## 4-Hydroxymandelic acid

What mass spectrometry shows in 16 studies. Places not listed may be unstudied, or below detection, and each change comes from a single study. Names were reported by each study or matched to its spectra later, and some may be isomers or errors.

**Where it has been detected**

• feces (Mus musculus)	4 studies
• urine (Homo sapiens)	3 studies
• blood serum (Mus musculus)	2 studies
• biceps femoris muscle (Canis lupus familiaris)	1 study
• long digital extensor muscle (Canis lupus familiaris)	1 study
• feces (Homo sapiens)	1 study
• cecal contents (Mus musculus)	1 study
• cecal contents (Mus musculus with Clostridioides difficile)	1 study
• cecal contents (Mus musculus with Clostridium sporogenes)	1 study
• feces (Mus musculus with Clostridium sporogenes)	1 study
• urine (Mus musculus)	1 study
• colon contents (Mus musculus)	1 study
• feces (Mus musculus with Limosilactobacillus reuteri)	1 study
• cerebral cortex (Rattus norvegicus)	1 study
• feces (Sus scrofa)	1 study
• feces (Sus scrofa with Escherichia coli)	1 study

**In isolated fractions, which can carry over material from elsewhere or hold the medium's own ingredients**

• HL-1 cells, culture medium (Mus musculus)	1 study

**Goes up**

• 24 h after C. difficile challenge vs before challenge [cecal content of cefoperazone-treated adult C57BL/6 mice]: 2.1-fold (n=7)
• Altered Schaedler Flora colonization vs germ-free [feces of adult C57BL/6 mice]: 3.1-fold (n=7)
• specific-pathogen-free microbiota vs germ-free [feces of adult C57BL/6 mice]: 4.1-fold (n=6)

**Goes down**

• day 6 vs day -1 in sham-dosed controls [feces of weaned piglets]: 14-fold (n=4)
• MuRF1 shRNA vs scrambled shRNA, no stretch [culture medium of HL-1 atrial cardiomyocyte cells transduced with MuRF1 shRNA adenovirus vs culture medium of HL-1 atrial cardiomyocyte cells transduced with scrambled shRNA adenovirus]: quantified only in Scramble no stretch (n=6)
• MuRF1 shRNA vs scrambled shRNA, after 6 h stretch [culture medium of HL-1 atrial cardiomyocyte cells transduced with MuRF1 shRNA adenovirus vs culture medium of HL-1 atrial cardiomyocyte cells transduced with scrambled shRNA adenovirus]: quantified only in Scramble stretch (n=6)
• MuRF1 shRNA vs scrambled shRNA, after 6 h stretch and 12 h unloading [culture medium of HL-1 atrial cardiomyocyte cells transduced with MuRF1 shRNA adenovirus vs culture medium of HL-1 atrial cardiomyocyte cells transduced with scrambled shRNA adenovirus]: quantified only in Scramble 12h unloading (n=6)